CLEC7A, C-type lectin domain family 7 member A, Homo sapiens

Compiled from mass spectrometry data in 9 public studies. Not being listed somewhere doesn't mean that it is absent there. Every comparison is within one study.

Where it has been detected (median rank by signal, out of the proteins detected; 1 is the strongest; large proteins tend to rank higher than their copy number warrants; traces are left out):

urine — rank 670 of 1300 (8 studies, middle half 500 to 840)
NT2-D1 cells — rank 2000 of 4800 (1 study)

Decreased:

recipients 4 weeks after transplantation vs donors before transplantation [urine of people in living kidney transplantation]: 2.6× (n=23)